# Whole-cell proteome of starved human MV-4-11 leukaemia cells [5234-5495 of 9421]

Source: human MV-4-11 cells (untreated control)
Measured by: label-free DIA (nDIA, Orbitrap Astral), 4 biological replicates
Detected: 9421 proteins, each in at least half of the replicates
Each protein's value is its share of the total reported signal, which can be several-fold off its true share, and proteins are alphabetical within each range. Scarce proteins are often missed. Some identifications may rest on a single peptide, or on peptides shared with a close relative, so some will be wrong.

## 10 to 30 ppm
AAGAB; AFTPH; AGA; AGPAT1; AIM2; AK1; ALDH1A2; ALG9; ANKRD18A; AP4E1; APH1B; APOBEC3B; ARIH2; ARL11; ARSA; ASPM.
ATP11A; ATP6V1G2; AUH; AURKB; BCAS3; BLM; BPHL; BRAF; BRD2; BRF1; C1orf52; CAPN15; CARD16; CASP7; CBLL1; CCDC137.
CCDC90B; CD58; CDYL2; CENPX; CEP15; CEP192; CEP41; CEP55; CEP97; CERS6; CHCHD7; CHST14; CLIC5; CMBL; CNEP1R1; CNNM4.
CNOT6L; CNPY4; CNTRL; COX11; COX20; CRTC2; CTH; CWC25; CYB561D2; CYB5R4; CYLD; DFFB; DHX34; DPY19L1; DVL2; EAF1.
EID1; ELAVL4; ENOSF1; EPM2AIP1; ERCC6L; ERVK3-1; ETNK1; EXT2; FAM117B; FAM83H; FBXO38; FGFR1OP2; FHL3; FOXP1; FRMD8; FRY.
GMEB1; GMEB2; GOLGA8R; GON4L; GPCPD1; GPSM3; GTF2H1; GTSE1; H1-1; H6PD; HACD4; HAUS2; HCK; HDAC5; HEMK2; HESX1.
HLCS; HS2ST1; HSP90AA4P; IDUA; IFT74; IL16; ING2; INPP1; INPP5A; ITCH; ITPKB; KATNA1; KATNB1; KCTD16; KCTD18; KDM1B.
KIAA0319L; KIAA1191; KIF23; KMT2D; KRT27; LENG9; LIG4; LIMD2; LIN9; LLGL1; LRRC20; LYSMD2; MAPK8; MARK3; MBP; MCEMP1.
MCRS1; MED6; METTL14; MGRN1; MIS12; MIS18BP1; MITD1; MPC1; MPV17; MRPL51; MRPL52; MRPS21; MSMO1; MTMR12; NAA30; NCBP2AS2.
NCOA6; NCS1; NDUFB2; NEPRO; NKAP; NKIRAS2; NOM1; NSL1; NT5DC3; NUDT18; ORC6; PAG1; PANK1; PARP2; PCGF1; PCGF6.
PEAK3; PEX6; PGPEP1; PIAS2; PIAS4; PIK3R5; PISD; PITX1; PLCG1; POLE2; PREPL; PRND; PRR3; PRXL2B; PTPRE; PTRH1.
PWWP2A; QSOX1; RABL2A; RECQL4; RICTOR; RILPL2; RIPK2; RNF126; RNF170; RRP36; RTN2; S100P; SAMD4B; SAMSN1; SASH1; SBF1.
SCAMP4; SDR39U1; SEMA4C; SIGIRR; SIGLEC7; SIKE1; SIRT1; SLC15A4; SLC2A3; SLC35C2; SLC35E1; SLC38A10; SLC38A2; SLC39A14; SLC5A3; SMG6.
SMG8; SOWAHD; SPDL1; SPTBN2; STX18; SYNJ2; TADA1; TAF10; TAF1L; TARBP2; TASOR2; TBCK; TCAF1; TEP1; TGM2; TJAP1.
TLE5; TMEM104; TMEM176B; TMEM38B; TMEM41A; TMPPE; TNRC18; TNS1; TOM1L2; TOP3A; TOPBP1; TP53BP2; TRIM27; TRIOBP; TRPM2; TRUB2.
TSC22D1; TSPAN3; TTC17; TTC39C; TUT7; UQCC4; USP13; USP16; USP22; USP25; USP40; UXS1; VPS37C; VPS50; VPS8; WDR7.
XIAP; YAF2; ZFP36L1; ZGPAT; ZNF579; ZNRF2.